VLN2, Villin-2, Arabidopsis thaliana

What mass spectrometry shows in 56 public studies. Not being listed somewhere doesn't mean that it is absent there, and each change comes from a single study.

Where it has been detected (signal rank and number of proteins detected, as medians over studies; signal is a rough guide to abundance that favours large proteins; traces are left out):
leaf epidermis | no. 120 of 3700 (1 study)
leaf epidermis (Arabidopsis thaliana with Fusarium graminearum) | no. 180 of 3600 (1 study)
root | no. 790 of 5700 (6 studies, 430 to 1400)
shoot | no. 780 of 4400 (5 studies, 710 to 1600)
leaf trichomes | no. 500 of 940 (1 study)
leaf | no. 840 of 2700 (12 studies, middle half 630 to 1200)
cell suspension culture | no. 1100 of 4800 (1 study)
whole plant | no. 1100 of 4600 (5 studies, 760 to 3900)
seedling | no. 1000 of 4000 (17 studies, middle half 820 to 1200)
rosette | no. 1300 of 3100 (4 studies, 650 to 2200)
seed | no. 2700 of 7800 (1 study)
cultured cells | no. 1900 of 3500 (3 studies, 1700 to 3200)

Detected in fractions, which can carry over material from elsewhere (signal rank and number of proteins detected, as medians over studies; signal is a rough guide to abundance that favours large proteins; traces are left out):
cotyledon, soluble fraction | no. 140 of 1800 (1 study)
leaf, Golgi apparatus | no. 190 of 730 (1 study)
hypocotyl, membranes | no. 260 of 910 (1 study)
chloroplasts | no. 600 of 3700 (1 study)
leaf, ammonium sulfate fraction | no. 380 of 1300 (1 study)

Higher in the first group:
Arabidopsis thaliana Col-0 plants | nitrogen starvation vs control with nitrogen | 1.5× (n=4)
Arabidopsis thaliana plants | nitrogen starvation vs control with nitrogen, in atg5 knockout | 1.5× (n=4)
Arabidopsis thaliana plants | nitrogen starvation vs control with nitrogen, in atg7 knockout | 1.6× (n=4)

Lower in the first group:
apoplastic cell wall-associated proteins extracted with CaCl2 from rosettes of Arabidopsis thaliana accession Col-0 | cold acclimation vs non-acclimated | 1.9× (n=4)
seeds of Arabidopsis thaliana accession Cvi-0 | imbibed (48 h) vs after-ripened seeds, monosomal fraction | 2.2× (n=3)
seeds of Arabidopsis thaliana accession Cvi-0 vs seeds of Arabidopsis thaliana accession Col-0 | Cvi-0 vs Col-0, imbibed seeds, monosomal fraction | 2.4× (n=3)
seeds of Arabidopsis thaliana accession Cvi-0 vs seeds of Arabidopsis thaliana accession Col-0 | Cvi-0 vs Col-0, imbibed seeds, polysomal fraction | 2.2× (n=3)

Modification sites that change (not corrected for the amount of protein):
S836 phosphorylation (O81644): Arabidopsis thaliana suspension cell cultures | phosphate vs phosphate-starved | 4× lower (n=4)